# Metabolites in conditioned medium of mock-treated Arabidopsis thaliana T87 suspension cells

Arabidopsis thaliana T87 suspension cells received a DMSO mock treatment for six hours and were then moved to fresh medium for one hour. The conditioned medium, or exudate, was filtered free of cells and profiled by GC-TOF mass spectrometry after derivatization. This is the control for experiments in which cells are elicited with a bacterial immune pattern.

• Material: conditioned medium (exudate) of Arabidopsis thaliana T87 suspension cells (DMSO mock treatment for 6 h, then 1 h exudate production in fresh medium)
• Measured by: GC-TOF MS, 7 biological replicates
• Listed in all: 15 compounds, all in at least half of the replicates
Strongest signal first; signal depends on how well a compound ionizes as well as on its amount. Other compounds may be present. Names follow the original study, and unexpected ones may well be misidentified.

Glycerol; Fructose; Ethanolamine; myo-Inositol; 4-Aminobutyric acid; Raffinose; Nicotinic acid; Pyroglutamic acid; Citric acid; 2-Pyrrolidinone; Pyruvic acid; Glycerol 3-galactoside; Gluconic acid lactone; Malic acid; Fumaric acid.

Glycerol, fructose and ethanolamine make up most of it, followed by myo-inositol, with organic acids such as citric, malic and fumaric acid lower down. The exudate is fresh medium conditioned for only an hour, so some compounds may come from the medium itself rather than from the cells.